ROHU_023235 Complex I-B16.6, Labeo rohita

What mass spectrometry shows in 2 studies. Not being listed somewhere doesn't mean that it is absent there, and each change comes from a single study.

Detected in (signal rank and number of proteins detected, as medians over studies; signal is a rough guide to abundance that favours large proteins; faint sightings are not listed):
- kidney (Labeo rohita with Edwardsiella tarda): #340 of 660 (1 study)
- kidney: #380 of 820 (1 study)
- intestine: #1300 of 2000 (1 study)